# GNAT3 Guanine nucleotide-binding protein G(t) subunit alpha-3, Homo sapiens

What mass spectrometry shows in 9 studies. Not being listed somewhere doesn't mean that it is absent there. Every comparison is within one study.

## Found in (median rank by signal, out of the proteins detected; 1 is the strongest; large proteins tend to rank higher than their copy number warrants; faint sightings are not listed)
SW48 cells: no. 260 of 3400 (1 study)
decidua: no. 230 of 1900 (1 study)
chorionic villi: no. 610 of 1500 (1 study)
iPSC-derived neural stem cells (Homo sapiens with Zika virus): no. 970 of 1500 (1 study)
LS174T cells: no. 2100 of 3500 (1 study)
SW620 cells: no. 3300 of 5700 (2 studies, 1200 to 5500)

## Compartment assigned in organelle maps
plasma membrane (UniProt gives cytoplasm): iNeurons

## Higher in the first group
day 7 of neuronal induction vs undifferentiated iPSCs, in human iPSC-derived cells carrying doxycycline-inducible NGN2, cultured feeder-free: quantified only in Day 7 neurons (n=3)
day 14 of neuronal induction vs undifferentiated iPSCs, in human iPSC-derived cells carrying doxycycline-inducible NGN2, cultured feeder-free: quantified only in Day 14 neurons (n=3)
stage T2-T3 grade 3 vs stage Ta grade 1 tumours, in urothelial bladder cancer tissue from patients: 7.3x (n=6)

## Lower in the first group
day 10 of neuronal differentiation vs undifferentiated iPSCs, in human KOLF2.1J iPSCs differentiated into neurons in culture: 1.7x (n=5)
day 14 of neuronal differentiation vs undifferentiated iPSCs, in human KOLF2.1J iPSCs differentiated into neurons in culture: 2.4x (n=5)
day 21 of neuronal differentiation vs undifferentiated iPSCs, in human KOLF2.1J iPSCs differentiated into neurons in culture: 3.8x (n=5)
day 28 of neuronal differentiation vs undifferentiated iPSCs, in human KOLF2.1J iPSCs differentiated into neurons in culture: 4.2x (n=5)